crygm2f (Crystallin, gamma M2f), Danio rerio

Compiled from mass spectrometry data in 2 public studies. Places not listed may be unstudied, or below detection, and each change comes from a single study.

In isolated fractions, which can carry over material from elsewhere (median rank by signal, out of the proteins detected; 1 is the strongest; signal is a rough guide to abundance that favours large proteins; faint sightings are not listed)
- lens, nucleus  no. 32 of 1500 (1 study)
- lens, cortex  no. 56 of 1600 (1 study)

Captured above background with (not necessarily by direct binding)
- BONCAT (DBCO-agarose click) pull-downs from whole zebrafish larvae | AHA-labeled (4 mM, 48 h) vs unlabeled control | quantified only in AHA 48 h (n=3)

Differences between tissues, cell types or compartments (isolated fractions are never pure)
- lens of adult wild-type AB zebrafish | lens nucleus vs lens cortex | 6.5-fold higher (n=3)